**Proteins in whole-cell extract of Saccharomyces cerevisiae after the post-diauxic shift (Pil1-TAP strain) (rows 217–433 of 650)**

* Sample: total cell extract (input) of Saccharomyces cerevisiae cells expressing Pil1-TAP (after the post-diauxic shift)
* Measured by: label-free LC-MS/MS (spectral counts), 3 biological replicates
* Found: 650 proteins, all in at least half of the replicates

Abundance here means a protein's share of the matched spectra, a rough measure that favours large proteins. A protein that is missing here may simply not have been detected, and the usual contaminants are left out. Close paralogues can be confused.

rank	gene_name	name	amount (%)	detected_in
217	CAT2	Carnitine O-acetyltransferase, mitochondrial	0.13	3/3
218	HSP78	Heat shock protein 78, mitochondrial	0.13	3/3
219	PRX1	Peroxiredoxin PRX1, mitochondrial	0.13	3/3
220	RPS20	Small ribosomal subunit protein uS10	0.12	3/3
221	LSC2	Succinate--CoA ligase [ADP-forming] subunit beta, mitochondrial	0.12	3/3
222	PRB1	Cerevisin	0.12	3/3
223	RPS25B/RPS25A	Small ribosomal subunit protein eS25B	0.12	3/3
224	GVP36	Protein GVP36	0.12	3/3
225	CPR6	Peptidyl-prolyl cis-trans isomerase CPR6	0.12	3/3
226	BFR1	Nuclear segregation protein BFR1	0.12	3/3
227	LSP1	Sphingolipid long chain base-responsive protein LSP1	0.12	3/3
228	RPS7A	Small ribosomal subunit protein eS7A	0.12	3/3
229	TPS2	Trehalose-phosphatase	0.12	3/3
230	ADE3	C-1-tetrahydrofolate synthase, cytoplasmic	0.12	3/3
231	RPL13B	Large ribosomal subunit protein eL13B	0.11	3/3
232	ADO1	Adenosine kinase	0.11	3/3
233	RPS24A/RPS24B	Small ribosomal subunit protein eS24A	0.11	3/3
234	PRO3	Pyrroline-5-carboxylate reductase	0.11	3/3
235	ILV2	Acetolactate synthase catalytic subunit, mitochondrial	0.11	3/3
236	GCV1	Aminomethyltransferase, mitochondrial	0.11	3/3
237	TUB2	Tubulin beta chain	0.11	3/3
238	AIM17	Probable oxidoreductase AIM17	0.11	3/3
239	GCV2	Glycine dehydrogenase (decarboxylating), mitochondrial	0.11	3/3
240	RPS21A	Small ribosomal subunit protein eS21A	0.11	3/3
241	MDH3	Malate dehydrogenase, peroxisomal	0.11	3/3
242	SEC53	Phosphomannomutase	0.11	3/3
243	BAT2	Branched-chain-amino-acid aminotransferase, cytosolic	0.11	3/3
244	TYS1	Tyrosine--tRNA ligase, cytoplasmic	0.11	3/3
245	LYS20	Homocitrate synthase, cytosolic isozyme	0.11	3/3
246	CAM1	Elongation factor 1-gamma 1	0.11	3/3
247	ADE2	Phosphoribosylaminoimidazole carboxylase	0.11	3/3
248	HNT1	Adenosine 5'-monophosphoramidase HNT1	0.11	3/3
249	OM45	Mitochondrial outer membrane protein OM45	0.11	3/3
250	RPL20A/RPL20B	Large ribosomal subunit protein eL20A	0.11	3/3
251	TRR1/TRR2	Thioredoxin reductase 1	0.11	3/3
252	RPL21A	Large ribosomal subunit protein eL21A	0.1	3/3
253	YNR034W-A	Uncharacterized protein YNR034W-A	0.1	3/3
254	PCS60	Oxalate--CoA ligase	0.1	3/3
255	RPS31/UBI4/RPL40A/…	Ubiquitin-ribosomal protein eS31 fusion protein	0.1	3/3
256	SER1	Phosphoserine aminotransferase	0.1	3/3
257	GLN1	Glutamine synthetase	0.1	3/3
258	URA1	Dihydroorotate dehydrogenase (fumarate)	0.1	3/3
259	DCS1	m7GpppX diphosphatase	0.1	3/3
260	SIS1	Protein SIS1	0.1	3/3
261	RPL15A	Large ribosomal subunit protein eL15A	0.099	3/3
262	GSP1/GSP2	GTP-binding nuclear protein GSP1/CNR1	0.099	3/3
263	GSY2	Glycogen [starch] synthase isoform 2	0.097	3/3
264	REE1	Regulation of enolase protein 1	0.097	3/3
265	PMI40	Mannose-6-phosphate isomerase	0.097	3/3
266	SHM1	Serine hydroxymethyltransferase, mitochondrial	0.097	3/3
267	ASN1	Asparagine synthetase [glutamine-hydrolyzing] 1	0.097	3/3
268	AAP1	Alanine/arginine aminopeptidase	0.096	3/3
269	ACB1	Acyl-CoA-binding protein	0.096	3/3
270	GUT2	Glycerol-3-phosphate dehydrogenase, mitochondrial	0.096	3/3
271	MIR1	Mitochondrial phosphate carrier protein	0.096	3/3
272	EMI2	Putative glucokinase-2	0.096	3/3
273	YMR226C	NADP-dependent 3-hydroxy acid dehydrogenase	0.095	3/3
274	CIT2	Citrate synthase, peroxisomal	0.095	3/3
275	CTA1	Peroxisomal catalase A	0.094	3/3
276	PFY1	Profilin	0.094	3/3
277	SAM1	S-adenosylmethionine synthase 1	0.093	3/3
278	SPG4	Stationary phase protein 4	0.093	3/3
279	RPL11A/RPL11B	Large ribosomal subunit protein uL5A	0.092	3/3
280	GCV3	Glycine cleavage system H protein, mitochondrial	0.092	3/3
281	HOM2	Aspartate-semialdehyde dehydrogenase	0.092	3/3
282	GET3	ATPase GET3	0.091	3/3
283	SCP160	Protein SCP160	0.091	3/3
284	RPS11A/RPS11B	Small ribosomal subunit protein uS17A	0.091	3/3
285	GLN4	Glutamine--tRNA ligase	0.09	3/3
286	RPL8B	Large ribosomal subunit protein eL8B	0.089	3/3
287	KGD2	Dihydrolipoyllysine-residue succinyltransferase component of 2-oxoglutarate dehydrogenase complex, mitochondrial	0.089	3/3
288	RPL22A/RPL22B	Large ribosomal subunit protein eL22A	0.088	3/3
289	RPL32	Large ribosomal subunit protein eL32	0.087	3/3
290	RPS28B/RPS28A	Small ribosomal subunit protein eS28B	0.087	3/3
291	TRP5	Tryptophan synthase	0.086	3/3
292	CCT8	T-complex protein 1 subunit theta	0.086	3/3
293	RPL35A/RPL35B	Large ribosomal subunit protein uL29A	0.086	3/3
294	ADE16	Bifunctional purine biosynthesis protein ADE16	0.086	3/3
295	RPL16A	Large ribosomal subunit protein uL13A	0.084	3/3
296	MCR1	NADH-cytochrome b5 reductase 2	0.084	3/3
297	GUA1	GMP synthase [glutamine-hydrolyzing]	0.083	3/3
298	HTS1	Histidine--tRNA ligase, mitochondrial	0.083	3/3
299	GRE3	NADPH-dependent aldose reductase GRE3	0.082	3/3
300	TMA19	Translationally-controlled tumor protein homolog	0.082	3/3
301	APE1	Vacuolar aminopeptidase 1	0.082	3/3
302	YAT1	Putative mitochondrial carnitine O-acetyltransferase	0.081	3/3
303	ILV3	Dihydroxy-acid dehydratase, mitochondrial	0.081	3/3
304	GDH1	NADP-specific glutamate dehydrogenase 1	0.081	3/3
305	ATP5	ATP synthase subunit 5, mitochondrial	0.081	3/3
306	FPR1	FK506-binding protein 1	0.081	3/3
307	TFS1	Carboxypeptidase Y inhibitor	0.08	3/3
308	ERG13	Hydroxymethylglutaryl-CoA synthase	0.08	3/3
309	GRX1	Glutaredoxin-1	0.079	3/3
310	LYS9	Saccharopine dehydrogenase [NADP(+), L-glutamate-forming]	0.079	3/3
311	RPL30	Large ribosomal subunit protein eL30	0.079	3/3
312	MES1	Methionine--tRNA ligase, cytoplasmic	0.079	3/3
313	RPL24A	Large ribosomal subunit protein eL24A	0.078	3/3
314	FOX2	Peroxisomal hydratase-dehydrogenase-epimerase	0.078	3/3
315	TIF3	Eukaryotic translation initiation factor 4B	0.078	3/3
316	RPP2A	Large ribosomal subunit protein P2A	0.078	3/3
317	NTF2	Nuclear transport factor 2	0.077	3/3
318	RPS27A/RPS27B	Small ribosomal subunit protein eS27A	0.077	3/3
319	MBF1	Multiprotein-bridging factor 1	0.076	3/3
320	CMD1	Calmodulin	0.076	3/3
321	YHR020W	Putative proline--tRNA ligase YHR020W	0.076	3/3
322	RPL6A	Large ribosomal subunit protein eL6A	0.076	3/3
323	VMA10	V-type proton ATPase subunit G	0.075	3/3
324	CCP1	Cytochrome c peroxidase, mitochondrial	0.075	3/3
325	PRE5	Proteasome subunit alpha type-6	0.075	3/3
326	RPS29A	Small ribosomal subunit protein uS14A	0.074	3/3
327	GUK1	Guanylate kinase	0.073	3/3
328	DYS1	Deoxyhypusine synthase	0.073	3/3
329	RPL14A/RPL14B	Large ribosomal subunit protein eL14A	0.071	3/3
330	RDL1	Thiosulfate:glutathione sulfurtransferase	0.071	3/3
331	ADE4	Amidophosphoribosyltransferase	0.071	3/3
332	ILV6	Acetolactate synthase small subunit, mitochondrial	0.07	3/3
333	NPL3	Serine/arginine (SR)-type shuttling mRNA binding protein NPL3	0.07	3/3
334	SSA4	Heat shock protein SSA4	0.07	3/3
335	IDH2	Isocitrate dehydrogenase [NAD] subunit 2, mitochondrial	0.07	3/3
336	RPS7B	Small ribosomal subunit protein eS7B	0.069	3/3
337	SEC14/YKL091C	SEC14 cytosolic factor	0.069	3/3
338	PYC2	Pyruvate carboxylase 2	0.069	3/3
339	HIS1	ATP phosphoribosyltransferase	0.069	3/3
340	ETR1	Enoyl-[acyl-carrier-protein] reductase, mitochondrial	0.069	3/3
341	RPL33A	Large ribosomal subunit protein eL33A	0.068	3/3
342	ARO1	Pentafunctional AROM polypeptide	0.068	3/3
343	SFC1	Succinate/fumarate mitochondrial transporter	0.068	3/3
344	HSP10	10 kDa heat shock protein, mitochondrial	0.067	3/3
345	KAR2	Endoplasmic reticulum chaperone BiP	0.067	3/3
346	ARO2	Chorismate synthase ARO2	0.066	3/3
347	HSP82	ATP-dependent molecular chaperone HSP82	0.066	3/3
348	BMH1	Protein BMH1	0.065	3/3
349	FRS1	Phenylalanine--tRNA ligase beta subunit	0.064	3/3
350	YMR315W	Uncharacterized protein YMR315W	0.064	3/3
351	SAR1	Small COPII coat GTPase SAR1	0.064	3/3
352	ARO8	Aromatic/aminoadipate aminotransferase 1	0.063	3/3
353	PIL1	Sphingolipid long chain base-responsive protein PIL1	0.063	3/3
354	ARC1	tRNA-aminoacylation cofactor ARC1	0.063	3/3
355	ATP4	ATP synthase subunit 4, mitochondrial	0.063	3/3
356	RPL38	Large ribosomal subunit protein eL38	0.063	3/3
357	CAR1	Arginase	0.062	3/3
358	DAK1	Dihydroxyacetone kinase 1	0.062	3/3
359	URA5/URA10	Orotate phosphoribosyltransferase 1	0.062	3/3
360	YAT2	Carnitine O-acetyltransferase YAT2	0.061	3/3
361	VMA13	V-type proton ATPase subunit H	0.061	3/3
362	YNL208W	Uncharacterized protein YNL208W	0.061	3/3
363	YHM2	Citrate/oxoglutarate carrier protein	0.06	3/3
364	RPS23A/RPS23B	Small ribosomal subunit protein uS12A	0.059	2/3
365	HMF1	Protein HMF1	0.059	3/3
366	YMR099C	Glucose-6-phosphate 1-epimerase	0.059	3/3
367	YNL247W	Cysteine--tRNA ligase	0.059	3/3
368	TMA10	Translation machinery-associated protein 10	0.059	3/3
369	NQM1	Transaldolase NQM1	0.059	3/3
370	EDE1	EH domain-containing and endocytosis protein 1	0.059	3/3
371	TMA17	Translation machinery-associated protein 17	0.059	3/3
372	ZTA1	Probable quinone oxidoreductase	0.059	3/3
373	SCL1	Proteasome subunit alpha type-1	0.059	3/3
374	ZUO1	Zuotin	0.058	3/3
375	RPL26A/RPL26B	Large ribosomal subunit protein uL24A	0.058	3/3
376	LAT1	Dihydrolipoyllysine-residue acetyltransferase component of pyruvate dehydrogenase complex, mitochondrial	0.058	3/3
377	BAT1	Branched-chain-amino-acid aminotransferase, mitochondrial	0.057	3/3
378	CPR5	Peptidyl-prolyl cis-trans isomerase D	0.055	3/3
379	RPL43A/RPL43B	Large ribosomal subunit protein eL43A	0.055	3/3
380	ARO9	Aromatic amino acid aminotransferase 2	0.055	3/3
381	ADY2	Accumulation of dyads protein 2	0.055	2/3
382	SPE3	Spermidine synthase SPE3	0.054	3/3
383	FUR1	Uracil phosphoribosyltransferase	0.054	3/3
384	GCN1	eIF-2-alpha kinase activator GCN1	0.053	3/3
385	RPS10B/RPS10A	Small ribosomal subunit protein eS10B	0.053	3/3
386	YGP1	Protein YGP1	0.053	3/3
387	SUI3	Eukaryotic translation initiation factor 2 subunit beta	0.052	3/3
388	ADH6	NADP-dependent alcohol dehydrogenase 6	0.052	3/3
389	OLA1	Obg-like ATPase 1	0.052	3/3
390	CCT7	T-complex protein 1 subunit eta	0.052	3/3
391	CPR3	Peptidyl-prolyl cis-trans isomerase C, mitochondrial	0.052	3/3
392	RPL28	Large ribosomal subunit protein uL15	0.052	3/3
393	PAI3	Protease A inhibitor 3	0.052	3/3
394	GLC7	Serine/threonine-protein phosphatase PP1-2	0.052	3/3
395	APE3	Aminopeptidase Y	0.052	3/3
396	SBP1	Single-stranded nucleic acid-binding protein	0.052	3/3
397	SUB2	ATP-dependent RNA helicase SUB2	0.052	3/3
398	PAA1	Polyamine N-acetyltransferase 1	0.051	3/3
399	RIB4	6,7-dimethyl-8-ribityllumazine synthase	0.051	3/3
400	GCY1	Glycerol 2-dehydrogenase (NADP(+))	0.051	3/3
401	IRC24	Benzil reductase ((S)-benzoin forming) IRC24	0.051	3/3
402	COX4	Cytochrome c oxidase subunit 4, mitochondrial	0.051	3/3
403	CYB2	L-lactate dehydrogenase (cytochrome)	0.051	3/3
404	ABP1	Actin-binding protein	0.051	3/3
405	VMA5	V-type proton ATPase subunit C	0.051	3/3
406	RPT6	26S proteasome regulatory subunit 8 homolog	0.05	3/3
407	HYR1	Glutathione peroxidase-like peroxiredoxin HYR1	0.05	3/3
408	HEM2	Delta-aminolevulinic acid dehydratase	0.049	2/3
409	APA1	Protein APA1	0.048	3/3
410	RPS9B	Small ribosomal subunit protein uS4B	0.047	3/3
411	RPT5	26S proteasome regulatory subunit 6A	0.047	3/3
412	PRO2	Gamma-glutamyl phosphate reductase	0.047	3/3
413	ZWF1	Glucose-6-phosphate 1-dehydrogenase	0.047	3/3
414	COF1	Cofilin	0.047	3/3
415	PRE7	Proteasome subunit beta type-6	0.047	3/3
416	GOR1	Glyoxylate reductase 1	0.047	3/3
417	ATP7	ATP synthase subunit d, mitochondrial	0.046	3/3
418	YPR1	Aldehyde reductase YPR1	0.046	3/3
419	RPP1A	Large ribosomal subunit protein P1A	0.046	3/3
420	COX6	Cytochrome c oxidase subunit 6, mitochondrial	0.046	3/3
421	YMR196W	Uncharacterized protein YMR196W	0.046	3/3
422	SUP35	Eukaryotic peptide chain release factor GTP-binding subunit	0.046	3/3
423	QCR7	Cytochrome b-c1 complex subunit 7, mitochondrial	0.046	3/3
424	CYC1/CYC7	Cytochrome c isoform 1	0.046	3/3
425	BNA1	3-hydroxyanthranilate 3,4-dioxygenase	0.046	3/3
426	MDG1	Signal transduction protein MDG1	0.046	3/3
427	TRX1	Thioredoxin-1	0.046	3/3
428	NDE1	External NADH-ubiquinone oxidoreductase 1, mitochondrial	0.045	3/3
429	CIT3	Citrate synthase 3, mitochondrial	0.044	3/3
430	LEU1	3-isopropylmalate dehydratase	0.044	3/3
431	CCT2	T-complex protein 1 subunit beta	0.044	3/3
432	HCR1	Eukaryotic translation initiation factor 3 subunit J	0.043	3/3
433	STF2	ATPase-stabilizing factor 15 kDa protein	0.042	2/3